Title: UBQ12 Polyubiquitin 12, Arabidopsis thaliana [Q3E7K8]

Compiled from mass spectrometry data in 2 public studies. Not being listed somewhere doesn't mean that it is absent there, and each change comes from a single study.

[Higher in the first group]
G. diazotrophicus PAL5 volatiles (21 days) vs no volatiles, in roots of Arabidopsis thaliana seedlings: quantified only in bacterial volatiles (n=3)

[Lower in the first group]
carbon starvation vs control with carbon, in atg5 knockout, in Arabidopsis thaliana plants: 2.1× (n=4)
carbon starvation vs control with carbon, in atg8 nine-gene mutant, in Arabidopsis thaliana plants: 2× (n=4)